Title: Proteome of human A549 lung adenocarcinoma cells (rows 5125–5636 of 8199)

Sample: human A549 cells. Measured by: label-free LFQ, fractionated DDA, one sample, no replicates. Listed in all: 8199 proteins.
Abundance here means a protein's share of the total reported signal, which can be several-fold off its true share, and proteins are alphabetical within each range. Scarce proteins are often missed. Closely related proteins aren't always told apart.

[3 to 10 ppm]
Ig kappa chain V-III region B6 (A2KBC8); ACP6; ACSM3; ACTN4; ACTR5; AFF4; AGA; AGFG2; AGO3; AGPAT3; ALG3; ALG6; ALG8; AMDHD2; ANK2; ANK3; ANKRD50; ANKS1A; ANKS3; AP1S2; ARAP3; ARID4A; ARL15; ARL4C; ARMC9; ARNT; ARSA; ASF1B; ASNSD1.
ASPM; ATF7IP; ATL1; ATP11C; ATRIP; AURKA; Presequence protease, mitochondrial (B4DH07); [histone H3]-trimethyl-L-lysine(4) demethylase (B4DVM9); Vinculin (B4E3Q9); BAG4; BBX; BCL3; BCL7B; BCR; BET1L; BIN3; BIRC2; BLOC1S1; BLOC1S4; BLOC1S5; BLTP1; BLTP2; BPGM; BRD1; BSDC1; C15orf40; C19orf47; C2orf49; C2orf76.
C5orf24; C6orf120; CACUL1; CARNMT1; CASC3; CASP9; CASTOR2; CBS; CBX4; CCM2; CCNA2; CCNB2; CDCA3; CDCA5; CDCP1; CDK16; CDK17; CENPS; CEP152; CEP350; CEPT1; CHEK1; CHEK2; CHKA; CHST14; CKAP2; CLCN3; CLDN2; CLN6.
CLTCL1; CNOT11; CNOT4; CNOT8; COL12A1; COMMD6; COMTD1; CORO2B; CPEB2; CRADD; CRBN; CREB1; CROT; CRYBG2; CTIF; CUEDC2; CUL7; CYBRD1; D2HGDH; Epithelial splicing regulatory protein 1 (D7PBN3); DCDC2; DCTN5; DENND3; DESI1; DGCR8; DHRS1; DHRS11; DIS3L; DMAC2L.
DMTF1; DNAJC16; DNTTIP1; DOCK6; DPAGT1; DTNBP1; DUS1L; EAPP; ECSIT; ELF3; ENGASE; ERBB2; ERG28; EXOC3L4; EZH2; F8A1; FAAP100; FAM120B; FAM32A; FAM3A; FAM8A1; FBXO11; FBXO2; FBXO30; FBXO4; FCSK; FEZ2; FHL3; GABRA5.
GALNT14; GAN; GARRE1; GAS8; GBP2; GDPGP1; GEMIN7; GFER; GGA2; GLTP; GNB4; GON7; GOSR2; GPALPP1; GPATCH11; GPATCH2; GPC1; GPR89B/GPR89A; GRAMD1B; GRB10; GRK6; GTF2I; GYG2; HAUS3; HELZ; HGFAC; HIGD1A; HMGN5; IFITM2.
IFITM3; IFT122; IFT140; IFT22; INIP; INPP4A; INTS12; IPO13; IRAK4; ISG20L2; ITM2B; ITPKC; KANK1; KATNAL1; KATNB1; KBTBD4; KCNAB2; KDM5A; KIAA0319L; KIF13A; L1RE1; LAMB2; LAMTOR4; LHFPL2; LONP2; LOXL2; LPCAT4; LPGAT1; LPIN2.
LPIN3; LRCH1; LRRC57; LRRC8E; LRRK2; LSR; LYSMD2; MAGI3; MAP2K7; MAPK7; MAPK8; MAPKAPK3; MAPKAPK5; MARF1; MB; MCRS1; MEA1; MED29; MELK; METTL14; METTL15; MIB1; MICOS10; MIS18BP1; MITD1; MLF2; MOCS2; MORF4L2; MPP2.
MRFAP1; MRPL10; MRPL21; MRPS18C; MT2A; MTA3; MTERF3; MTFR1; MTMR1; MTMR14; MTMR2; MTSS2; MTX3; MYBPC3; MYO9A; MZT1; NARS; NAXD; NDUFA11; NDUFC1; NDUFV3; NECAP1; NEMP1; NFYA; NGRN; NHS; NISCH; NLRX1; NMES1.
NMNAT1; NMT2; NOL12; NOL4L; NOVA1; NR2C2; NR2F2; NR2F6; NRF1; NRP1; NSD1; NT5C3B; NTHL1; NUDT16; NUDT18; NUP42; OBSL1; OCC1; OFD1; OMA1; ORC1; OSGEPL1; OSTC; P3H3; PAN3; PARD3B; PARP14; PARP2; PARVB.
PAXIP1; PBLD; PDSS2; Pe7Fe14; PEX16; PEX2; PHAF1; PHF10; PHF2; PHF21A; PHKA2; PHLDB1; PIK3CD; PIK3R1; PIK3R2; PIP4K2A; PIP5K1A; PISD; PLCG2; PLPP3; PLXND1; PMF1; POFUT2; POGK; POGLUT2; POLB; POLD4; POLG2; POLR3B.
POLR3F; PPCDC; PPP3CB; PRKAR1B; PRUNE1; PSMB10; PSMB9; PTGR3; PTGS2; PTK2B; PTRH1; non-specific serine/threonine protein kinase (Q5IBP5); RAB27A; RAB2B; RABGAP1L; RABL3; RALBP1; RALGAPA1; RAMAC; RANBP17; RANBP6; RBMX2; RBPJ; RBSN; REEP6; RFT1; RGPD5; RHOB; RIGI.
RNASEH1; RNASET2; RNF135; RNF25; RP9; RPIA; RPS4Y1; RPUSD4; RRP36; RSAD1; RSBN1; RSRC2; RXRA; SACS; SAMD9; SARM1; SCAP; SDC1; SDR39U1; SELENOO; SELENOS; SEMA3A; SENP1; SFT2D2; SFXN4; SHARPIN; SHROOM3; SIPA1; SIRT2.
SIRT6; SKA1; SKA3; SLC11A2; SLC12A9; SLC16A2; SLC20A1; SLC23A2; SLC25A15; SLC25A17; SLC26A2; SLC27A1; SLC30A5; SLC30A6; SLC67A1; SLC7A11; SLC9A6; SMAD5; SMAP2; SMURF2; SNX18; SOCS6; SPNS1; SPTBN2; STARD7; STBD1; STEAP1; STEEP1; STK32C.
STK38L; STX16; STX2; STX6; STXBP4; SUPT7L; SYTL4; TAB2; TADA2B; TAGLN3; TANK; TAOK2; TAX1BP1; TBC1D10A; TBC1D2B; TBXAS1; TCF12; TDP1; TDRD3; TEFM; TGFBR2; TGIF1; THBS1; TJAP1; TMCC1; TMED8; TMEM102; TMEM115; TMEM164.
TMEM222; TMEM259; TMEM87B; TMUB2; TNRC6A; TNRC6B; TNS1; TOP3A; TOP3B; TOPBP1; TRAF6; TRAPPC1; TRAPPC5; TRAPPC6B; TRIAP1; TRIM11; TRIM5; TRIM59; TRMU; TSKU; TSPAN13/TSPAN31; TSR3; TTC13; TTC17; TTC33; TTF1; TUBGCP4; TYW1; TYW5.
UAP1; UBAC1; UBAP1; UBE2J1; ULK1; UQCC4; URGCP; USF1; USP22; USP6NL; VGLL4; VLDLR; VMA21; VMA22; VPS26C; VPS8; WARS2; WDCP; WDFY3; WDR54; WDR7; WDR83; WRN; WWC3; WWP2; WWTR1; XYLB; YJU2; YPEL5.
YRDC; ZBTB38; ZBTB7B; ZCCHC9; ZFAND1; ZFYVE1; ZFYVE26; ZMAT2; ZMIZ1; ZMYND11; ZNF451; ZNF460; ZNF532; ZNF592; ZNF609; ZNF766; ZNF800; ZNHIT6; ZWINT.